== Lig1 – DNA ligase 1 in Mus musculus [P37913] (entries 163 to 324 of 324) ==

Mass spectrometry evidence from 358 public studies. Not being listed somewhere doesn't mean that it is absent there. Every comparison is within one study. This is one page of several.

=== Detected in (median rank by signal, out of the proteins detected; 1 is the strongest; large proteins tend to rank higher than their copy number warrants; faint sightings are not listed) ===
- cortical neurons: no. 3000 of 5500 (5 studies, 1300 to 4000)
- lung: no. 3900 of 8400 (5 studies, 3100 to 6800)
- intestine: no. 3700 of 7600 (3 studies, 2900 to 3900)
- primary neurons: no. 4100 of 9200 (1 study)
- spinal cord stem cell cultures: no. 3100 of 4900 (1 study)
- Paneth cells (Mus musculus with Salmonella enterica): no. 3000 of 4600 (1 study)
- Paneth cells: no. 3000 of 4600 (1 study)
- paw skin: no. 3800 of 6900 (2 studies, 3500 to 4100)
- large intestine: no. 3900 of 7300 (1 study)
- gastric epithelial cells: no. 3000 of 4400 (1 study)
- colon epithelium (Mus musculus with Citrobacter rodentium): no. 3700 of 6300 (1 study)
- microglia: no. 3900 of 7000 (3 studies, 910 to 4500)
- liver: no. 3900 of 6800 (9 studies, middle half 2700 to 5000)
- small intestine: no. 3700 of 6000 (2 studies, 2600 to 4700)
- pancreas: no. 4200 of 7900 (1 study)
- stomach: no. 4200 of 7700 (2 studies, 3600 to 4800)
- heart: no. 3800 of 6000 (2 studies, 3300 to 4200)
- brain: no. 4300 of 7800 (3 studies, 2600 to 4800)
- intestinal epithelial cells: no. 4500 of 7300 (1 study)
- glomeruli: no. 6100 of 9700 (1 study)

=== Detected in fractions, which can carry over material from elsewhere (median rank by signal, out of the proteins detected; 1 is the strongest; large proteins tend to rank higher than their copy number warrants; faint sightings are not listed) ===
- epiblast stem cells, chromatin: no. 140 of 4000 (1 study)
- early differentiated embryonic stem cells, chromatin: no. 220 of 4200 (1 study)
- embryonic stem cells, chromatin: no. 310 of 3400 (4 studies, 140 to 470)
- embryonic stem cells, nuclear extract: no. 310 of 3200 (2 studies, 260 to 370)
- embryonic fibroblasts, chromatin gradient fraction 4: no. 240 of 1900 (1 study)
- embryonic stem cells, cytosol: no. 410 of 3300 (1 study)
- RAW264.7 cells, phagosomes: no. 490 of 2800 (1 study)
- stem cells, chromatin: no. 690 of 4600 (1 study)
- pluripotent stem cells, chromatin: no. 920 of 5600 (1 study)
- embryonic stem cells, nucleus: no. 810 of 4200 (3 studies, 290 to 970)
- pancreas, soluble fraction: no. 880 of 4000 (1 study)
- bone marrow, cytoplasm: no. 1200 of 7300 (1 study)
- bone marrow, membranes: no. 1400 of 8500 (1 study)
- MH-S cells, extracellular vesicles: no. 1000 of 4300 (1 study)
- C2C12 cells, cytoplasm: no. 1400 of 6900 (1 study)
- brain endothelial cells, extracellular vesicles: no. 1300 of 4900 (1 study)

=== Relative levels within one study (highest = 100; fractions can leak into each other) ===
- thymus 100, spleen 4, lung 1
- blastocyst 100, MII oocytes 35, late 1-cell embryo 34, late 2-cell embryo 25, down to 4-cell embryo 21
- BV-2 cells 100, microglia 17, cultured microglia 3
- bone marrow 100, spleen 78, small intestine 34, brain 24, down to lung 13

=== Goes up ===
- LPS + IL-4 stimulation vs naive — primary B cells from mouse lymph nodes, activated in culture — 7.2× (n=3)
- activated vs naive — primary B cells from mouse lymph nodes — 3.8× (n=3)
- LPS and IL-4 (24 h) vs naive — CD19+ B cells sorted from lymph nodes of adult C57BL/6 mice — 3.6× (n=3)
- anti-CD40 (40 h) vs naive — B cells purified from lymph nodes of adult C57BL/6 mice — 4.5× (n=3)
- anti-CD40 + IL-4 (40 h) vs naive — B cells purified from lymph nodes of adult C57BL/6 mice — 13× (n=3)
- anti-IgM (40 h) vs naive — B cells purified from lymph nodes of adult C57BL/6 mice — 16× (n=3)
- anti-IgM + anti-CD40 (40 h) vs naive — B cells purified from lymph nodes of adult C57BL/6 mice — 16× (n=3); this study has 2 more such comparisons
- blastocyst vs full-grown oocyte — blastocysts from C57BL/6J female x PWK/PhJ male mice, cultured in vitro from 8-cell embryos vs full-grown oocytes of C57BL/6J female mice — 5.5× (n=2)
- Candida albicans infection (5 days) vs PBS injection — flow-sorted bone marrow neutrophils of adult mice — 1.7× (n=3)
- T-cadherin siRNA vs control siRNA — C2C12 mouse myotubes — 1.6× (n=4)
- CD3/CD28 stimulation for 48 h vs not stimulated, Foxk1 knockout — CD8+ T cells from wild-type mice — 9.9× (n=4)
- wild-type C. rodentium-attached cells (6 dpi) vs uninfected — EpCAM+ colonic epithelial cells sorted from distal colon of C57BL/6 mice — 1.6× (n=3)
- CRM12 C. rodentium-attached cells (6 dpi) vs uninfected — EpCAM+ colonic epithelial cells sorted from distal colon of C57BL/6 mice — 1.6× (n=3)
- day 3 vs day 0 of reprogramming, wild-type — mouse embryonic fibroblasts and early iPSC colonies during reprogramming with Yamanaka factors — 1.5× (n=3)
- Lrrc58 siRNA A vs scramble siRNA — primary hepatocytes isolated from mouse liver, cultured — 1.4× (n=5)
- Lrrc58 siRNA B vs scramble siRNA — primary hepatocytes isolated from mouse liver, cultured — 1.3× (n=5)
- CMTR1 conditional knockout (Emx1-Cre) vs wild type — hippocampus of 10-week-old male mice — 1.6× (n=4)
- LPS (6 h) vs untreated, in MARCKS knockout cells — immortalized mouse macrophages with CRISPR MARCKS knockout — 1.6× (n=3)
- LPS (24 h) vs untreated, in MARCKS knockout cells — immortalized mouse macrophages with CRISPR MARCKS knockout — 1.6× (n=3)
- wild-type Citrobacter rodentium infection vs uninfected — intestinal epithelial cells isolated from the colon of mice — 1.7× (n=2)
- anti-THSD7A IgG vs control IgG, in wild-type mice — isolated glomeruli of mice — 2× (n=7)
- CDAHFD vs regular chow — liver of mice — 3.7× (n=6)
- 2% cholesterol vs none, both Coasy ASO on CDAHFD — liver of mice — 1.8× (n=6)
- CCl4 vs olive oil control — liver of male C57BL/6 mice — 3.8× (n=3)
- high-fat diet vs normal chow diet — liver of mice — 1.8× (n=8)
- 4F mini-oocytes (day 21) vs in vivo fully grown oocytes — oocyte-like cells (mini-oocytes) induced in culture from mouse embryonic stem cells vs fully grown oocytes collected from ovaries of mice — 1.7× (n=3)
- 24 h activation with anti-CD3/CD28 vs resting, young mice — naive CD4+ T cells purified from spleens of mice — 55× (n=3)
- postnatal day 21 vs day 15 — oocytes isolated from mouse ovaries — 1.8× (n=6)
- cerulein-induced acute pancreatitis vs sham — pancreas of mice — 2× (n=6)
- siRNA knockdown vs negative control siRNA — cultured NG2-positive pericytes from mouse skin — 2.4× (n=3)
- spared nerve injury vs sham surgery, 14 days after — sciatic nerve of 4-week-old female mice — quantified only in female 4w SNI d14 (n=5)
- activated (CD11a-positive) vs control (CD11a-negative) CD4+ T cells, in wild-type mice — flow-sorted splenic CD4+ T cells from Plasmodium chabaudi-infected mice at day 6 of infection — 5.7× (n=3)
- activated (CD11a-positive) vs control (CD11a-negative) CD4+ T cells, in P2rx7 knockout mice — flow-sorted splenic CD4+ T cells from Plasmodium chabaudi-infected mice at day 6 of infection — 9.7× (n=3)

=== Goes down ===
- Eif4a1 knockout vs wild type — splenic B cells from Cd23-cre mice activated for 24 h on CD40L-expressing feeder cells with IL-4 — 2.4× (n=3)
- rapamycin vs no rapamycin, both with anti-IgM + anti-CD40 + IL-4 — primary B cells from mouse lymph nodes, activated in culture — 1.7× (n=3)
- MYCi361 vs untreated, both activated — primary B cells from mouse lymph nodes — 2.9× (n=3)
- TLR9 ligand added vs none, in wild-type B cells stimulated with anti-IgM and anti-CD40 — splenic CD23+ B cells from mice, purified and stimulated in vitro — 1.4× (n=4)
- TLR9 ligand added vs none, in Rock1 knockout B cells stimulated with anti-IgM and anti-CD40 — splenic CD23+ B cells from mice, purified and stimulated in vitro — 1.4× (n=4)
- midostaurin (100 nM, 24 h) vs untreated — subcellular fractions of mouse Ba/F3 cells expressing FLT3-ITD in the juxtamembrane domain — 2.3× (n=3)
- Compound 27 Elovl1 inhibitor (5 days) vs vehicle — cytoplasmic fraction of bone marrow cells from INR leukemic mice co-cultured with bone marrow endothelial cells — 1.6× (n=3)
- Compound 27 Elovl1 inhibitor (7 days) vs vehicle — membrane fraction of bone marrow cells from INR leukemic mice co-cultured with bone marrow endothelial cells — 1.6× (n=3)
- CD3/CD28 activation for 24 h vs non-stimulated, empty vector — primary CD4+ T cells from mice transduced with an empty vector — 1.9× (n=4)
- CD3/CD28 activation for 48 h vs non-stimulated, empty vector — primary CD4+ T cells from mice transduced with an empty vector — 2.1× (n=4)
- CYLD-deficient vs wild-type, day 3 of reprogramming — mouse embryonic fibroblasts and early iPSC colonies during reprogramming with Yamanaka factors — 2.3× (n=3)
- serum/LIF steady state vs 2iL ground state — mouse E14Tg2a embryonic stem cells — 1.6× (n=3)
- 2iL to serum/LIF for 7 days vs 2iL — mouse E14Tg2a embryonic stem cells — 1.6× (n=3)
- Ctu1 knockout vs control, both with 50 nM rapamycin — mouse EPP2 pancreatic cancer cells with doxycycline-induced Cas9 — 1.7× (n=5)
- Elp3 knockout vs control, both with 50 nM rapamycin — mouse EPP2 pancreatic cancer cells with doxycycline-induced Cas9 — 1.7× (n=5)
- Pam3CSK4 (100 ng/mL, 6 h) vs untreated — immortalized bone-marrow-derived macrophages from mice — 1.9× (n=3)
- differentiated enterocyte-like state (Wnt inhibition with IWP-2) vs crypt-like state (Wnt stimulation with CHIR99021) — mini-gut organoids grown from mouse Lgr5+ intestinal stem cells in Matrigel — 4.2× (n=3)
- differentiated (Wnt inhibition, IWP-2) vs crypt-like (Wnt stimulation, CHIR99021) — mini-gut organoids grown in Matrigel from mouse Lgr5+ intestinal stem cells — 4.2× (n=3)
- Mycobacterium tuberculosis infection (MOI 5, 24 h) vs uninfected — J774.2 mouse macrophage cells — 1.5× (n=3)
- Foxn1 overexpression vs GFP control, both in hypoxia — cultured mouse keratinocytes co-cultured with dermal fibroblasts — 1.8×
- 4 weeks vs 1 week of age — kidney of C57BL/6J mice — 3.3× (n=10)
- Slc33a1 knockout with empty vector vs Slc33a1 cDNA add-back — Slc33a1 knockout KPK mouse lung cancer cells — 1.4× (n=3)
- postnatal day 1 vs embryonic day 15.5, wild type — whole lenses of postnatal day 1 C57BL/6J mice vs whole lenses of embryonic day 15.5 C57BL/6J mice — 1.9× (n=3)
- NPLC0393 vs no NPLC0393, both with CCl4 — liver of male C57BL/6 mice — 2.7× (n=3)
- 4 weeks vs 1 week of age — liver of C57BL/6J mice — 4.4× (n=10)
- Neisseria OMVs (50 µg/mL, 24 h) vs PBS — mouse macrophages in culture — 1.9× (n=3)
- poly(I:C) (10 µg/ml, 24 h) vs untrained — macrophages differentiated in culture from mouse Hoxb8 progenitors with M-CSF — 2.2× (n=4)
- IL-4 vs untreated — cultured primary mouse mast cells — 1.8× (n=4)
- IgE and IL-4 vs untreated — cultured primary mouse mast cells — 2.1× (n=4)
- IL-4 and IL-33 vs untreated — cultured primary mouse mast cells — 1.7× (n=4)
- IgE, IL-4 and IL-33 vs untreated — cultured primary mouse mast cells — 2.3× (n=4)
- low arginine vs normal arginine medium, both with DMSO — mouse MBEC4 brain microvascular endothelial cells — 1.5× (n=3)
- low arginine vs normal arginine medium, both with GCN2iB — mouse MBEC4 brain microvascular endothelial cells — 1.6× (n=3)
- osmotic stress (sucrose 450 mosm/L, 24 h) vs control medium, both Bpgm knockdown — mouse embryonic fibroblast (MEF) cells — 1.5× (n=5)
- E15.5 vs E14 — neocortex lysate of CD-1 mice — 3.1× (n=3)
- P0 vs E17 — neocortex lysate of CD-1 mice — 6.4× (n=3)
- valinomycin vs vehicle — mouse NIH-3T3 fibroblasts — 4.3× (n=3)
- cycloheximide vs control — mouse NIH/3T3 fibroblasts — 2.4× (n=4)
- postnatal day 5 vs day 2 — oocytes isolated from mouse ovaries — 2× (n=6)
- postnatal day 15 vs day 10 — oocytes isolated from mouse ovaries — 2.2× (n=6)
- ERK inhibitor (24 h) vs DMSO — primary myoblasts isolated from mouse gastrocnemius muscle and expanded in culture — quantified only in DMSO control (n=3)
- LPS vs untreated, in ROSA control knockout cells — RAW264.7-Dox-Cas9 mouse macrophage cells with Cas9 induced by doxycycline — 1.5× (n=3)
- early pachytene vs zygotene spermatocytes — sorted male germ cells from mouse testis — 1.5× (n=3)
- 4 weeks vs 1 week of age — spleen of C57BL/6J mice — 2.6× (n=10)
- 8 weeks vs 4 weeks of age — spleen of C57BL/6J mice — 2.2× (n=10)
- Stra8-Cre Rnu11 (U11 snRNA) knockout vs control — testes of postnatal day 14 mice — 1.7× (n=3)
- pathogenic Th2 (TSLP + anti-GITR) vs classical Th2 polarisation, in HDAC1 knockout cells — in vitro polarised CD4+ T cells from spleen and lymph nodes of mice — 1.4× (n=4)
- IL-1β and IL-23 (psoriatic) vs IL-7 alone (homeostatic) — in vitro-expanded IL-17-producing γδ T cells from mouse lymph nodes — 1.6× (n=12)

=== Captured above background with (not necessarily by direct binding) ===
- anti-EZH2 pull-down vs IgG control — immunoprecipitates from the cytoplasmic fraction of mouse B16 melanoma cells — quantified only in EZH2 IP (n=3)
- EdU pulse vs DMSO control, harvested immediately — streptavidin pull-downs of EdU-labelled DNA-bound proteins from murine polyomavirus-infected C57 mouse embryonic fibroblasts — 340× (n=5)
- EdU pulse-chase (2 h) vs DMSO control with 2 h chase — streptavidin pull-downs of EdU-labelled DNA-bound proteins from murine polyomavirus-infected C57 mouse embryonic fibroblasts — 12× (n=5)
- Uhrf1-FLAG pull-down vs untagged control — anti-FLAG pull-downs from DKO_0 mouse embryonic stem cells lacking Dnmt3a/3b after Dnmt1 knockdown reversal — quantified only in Uhrf1-FLAG (n=3)
- BIN1 isoform 1-TurboID vs cytosolic TurboID proximity labeling — streptavidin pull-downs of TurboID-biotinylated proteins from hippocampus-cortex of adult C57BL/6J mice expressing TurboID in neurons after 5 days of biotin in drinking water — 2.6× (n=9)
- FLAG-Egr1-uORF pull-down vs NIF control pull-down, with 1 h cLTP — anti-FLAG pull-downs from cultured mouse primary neurons — quantified only in uORF cLTP (n=3)

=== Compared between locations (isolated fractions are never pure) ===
- GFP-positive interneurons vs GFP-negative cells, both sham — Mus musculus — 1.7× higher (n=6)
- Lgr5-high cells vs Lgr5-low cells — Mus musculus — 1.5× higher (n=12)
- pDC vs cDC1 — Mus musculus — 6.9× lower (n=4)
- pDC vs cDC2 — Mus musculus — 4.8× lower (n=4)
- TIS vs parental cell lysate — Mus musculus T-cell blasts — 24× lower (n=3)
- TIS vs parental cell lysate — Mus musculus T-cell blasts — 3.4× lower (n=3)
- exosomes vs parental cell lysate — Mus musculus T-cell blasts — 8.9× lower (n=3)
- thymus vs spleen — Mus musculus — 23× higher (n=3)

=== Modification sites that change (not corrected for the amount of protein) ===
- S188 phosphorylation (P37913): TNF vs untreated, both insulin-stimulated — mouse 3T3-L1 adipocytes differentiated in culture — 3.7× higher (n=4)
- S188 phosphorylation (P37913): TNF vs untreated, both unstimulated — mouse 3T3-L1 adipocytes differentiated in culture — 3.4× higher (n=4)
- S188 phosphorylation (P37913): p38a deletion (4-hydroxytamoxifen) vs ethanol vehicle — mouse mammary tumour cells with a conditional p38a (Mapk14) allele, SILAC-labelled cultures, phosphopeptide-enriched — 1.6× lower (n=7)
- S191 phosphorylation (P37913): JAK2 V617F vs wild-type JAK2, both untreated — mouse Ba/F3 pro-B cells expressing JAK2 — quantified only in WT untreated (n=4)
- S191 phosphorylation (P37913): ruxolitinib and EPO vs EPO alone, wild-type JAK2 — mouse Ba/F3 pro-B cells expressing JAK2 — 2× lower (n=4)
- S51 phosphorylation (P37913): dexamethasone vs untreated, both insulin-stimulated — mouse 3T3-L1 adipocytes differentiated in culture — 2.5× lower (n=4)
- S51 phosphorylation (P37913): TNF vs untreated, both insulin-stimulated — mouse 3T3-L1 adipocytes differentiated in culture — 6.2× higher (n=4)
- S51 phosphorylation (P37913): dexamethasone vs untreated, both unstimulated — mouse 3T3-L1 adipocytes differentiated in culture — 3× lower (n=4)
- S51 phosphorylation (P37913): TNF vs untreated, both unstimulated — mouse 3T3-L1 adipocytes differentiated in culture — 5.9× higher (n=4)
- S51 phosphorylation (P37913): quizartinib (24 h) vs untreated — mouse Ba/F3 cells expressing FLT3-ITD with the insertion in the juxtamembrane domain — 2.1× lower (n=4)
- S51 phosphorylation (P37913): 48 h after partial hepatectomy vs before (0 h) — liver of mice undergoing partial hepatectomy — 64× higher (n=2)
- S51 phosphorylation (P37913): p38a deletion (4-hydroxytamoxifen) vs ethanol vehicle — mouse mammary tumour cells with a conditional p38a (Mapk14) allele, SILAC-labelled cultures, phosphopeptide-enriched — 1.6× lower (n=7)
- S51 phosphorylation (P37913): Fgfr2 lacking exon 18 overexpression vs GFP — mouse NMuMG mammary epithelial cells stably expressing the indicated construct — 1.6× lower (n=4)
- S65 phosphorylation (P37913): ruxolitinib and EPO vs EPO alone, wild-type JAK2 — mouse Ba/F3 pro-B cells expressing JAK2 — 3.5× lower (n=4)
- S65 phosphorylation (P37913): 4OHT induction of cRAF-ErT2 (2 h) vs non-induced, both with DMSO — Erk1-knockout, Erk2-null mouse embryonic stem cells expressing analogue-sensitive Erk2 Q103A and inducible cRAF-ErT2 — 1.4× higher (n=3)
- S65 phosphorylation (P37913): 1-NM-PP1 vs DMSO pretreatment, both with 4OHT induction — Erk1-knockout, Erk2-null mouse embryonic stem cells expressing analogue-sensitive Erk2 Q103A and inducible cRAF-ErT2 — 1.4× lower (n=3)
- S81 phosphorylation (UID107333): 1 Gy X-rays vs unirradiated, 5 min after irradiation — mouse IB10 embryonic stem cells — 1.5× higher (n=6)
- S907 phosphorylation (P37913): EPO vs untreated, wild-type JAK2 — mouse Ba/F3 pro-B cells expressing JAK2 — quantified only in WT EPO (n=4)
- S94 phosphorylation (P37913): etoposide (0.5 µM, 4 h) vs untreated — mouse embryonic stem cells grown in SILAC medium — 1.5× higher (n=2)
- S94 phosphorylation (P37913): 4OHT induction of cRAF-ErT2 (2 h) vs non-induced, both with DMSO — Erk1-knockout, Erk2-null mouse embryonic stem cells expressing analogue-sensitive Erk2 Q103A and inducible cRAF-ErT2 — 1.4× lower (n=3)
- T232 phosphorylation (P37913): etoposide (0.5 µM, 4 h) vs untreated — mouse embryonic stem cells grown in SILAC medium — 2.2× lower (n=2)
- T77 phosphorylation (P37913): dexamethasone vs untreated, both insulin-stimulated — mouse 3T3-L1 adipocytes differentiated in culture — 1.8× lower (n=4)
- T77 phosphorylation (P37913): TNF vs untreated, both insulin-stimulated — mouse 3T3-L1 adipocytes differentiated in culture — 2.5× higher (n=4)
- T77 phosphorylation (P37913): TNF vs untreated, both unstimulated — mouse 3T3-L1 adipocytes differentiated in culture — 1.9× higher (n=4)
- T77 phosphorylation (P37913): 48 h after partial hepatectomy vs before (0 h) — liver of mice undergoing partial hepatectomy — 19× higher (n=2)
- T77 phosphorylation (P37913): day 3 vs day 1 after plating, Erk1 R84H — mouse NIH3T3 cell clones stably expressing human Erk1 — 2.4× lower (n=3)
- T77 phosphorylation (P37913): Fgfr2 lacking exon 18 overexpression vs GFP — mouse NMuMG mammary epithelial cells stably expressing the indicated construct — 1.6× lower (n=4)